SAOUHSC_00190 GP-PDE domain-containing protein in Staphylococcus aureus [Q2G1D5]

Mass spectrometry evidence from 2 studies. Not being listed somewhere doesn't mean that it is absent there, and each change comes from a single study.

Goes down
ciprofloxacin-resistant vs ciprofloxacin-sensitive strain, both in TSB medium [ciprofloxacin-resistant Staphylococcus aureus (strain NCTC 8325 background) vs ciprofloxacin-sensitive Staphylococcus aureus (strain NCTC 8325 background)]: 2× (n=3)
monensin-resistant mutant 1 vs susceptible parent strain [Staphylococcus aureus USA300 JE2 strains grown in Mueller-Hinton broth]: 1.8× (n=2)
monensin-resistant mutant 2 vs susceptible parent strain [Staphylococcus aureus USA300 JE2 strains grown in Mueller-Hinton broth]: 1.8× (n=2)
monensin-resistant mutant 3 vs susceptible parent strain [Staphylococcus aureus USA300 JE2 strains grown in Mueller-Hinton broth]: 1.5× (n=2)
monensin-resistant mutant 4 vs susceptible parent strain [Staphylococcus aureus USA300 JE2 strains grown in Mueller-Hinton broth]: 1.7× (n=2)